Homo sapiens LILRA2 – Leukocyte immunoglobulin-like receptor subfamily A member 2

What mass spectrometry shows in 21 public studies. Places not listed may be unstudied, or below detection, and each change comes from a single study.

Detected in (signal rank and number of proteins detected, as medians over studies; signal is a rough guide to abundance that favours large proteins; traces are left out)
• blood plasma [rank 480 of 840 (1 study)]
• blood neutrophils [rank 2000 of 3800 (7 studies, 1100 to 2600)]
• neutrophils [rank 1700 of 2800 (4 studies, 930 to 1900)]
• low-density neutrophils [rank 2000 of 3200 (1 study)]
• monocyte-derived macrophages [rank 2500 of 5100 (2 studies, 1600 to 3400)]
• U937 cells [rank 2600 of 4900 (1 study)]
• colon [rank 2800 of 4800 (1 study)]
• OCI-AML3 cells [rank 3000 of 4300 (1 study)]

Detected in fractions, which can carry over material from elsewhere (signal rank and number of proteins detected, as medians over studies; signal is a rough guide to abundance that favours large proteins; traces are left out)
• THP-1 cells, cell surface [rank 120 of 540 (1 study)]
• blood plasma, depleted of abundant proteins [rank 610 of 2600 (2 studies, 430 to 790)]

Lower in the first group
• chronic granulomatous disease vs healthy — purified blood neutrophil granulocytes from humans — 1.6x (n=5)
• IDN-6556 added to TNF plus Smac mimetic (7 h) — culture supernatant of human U937 cells — 9x (n=4)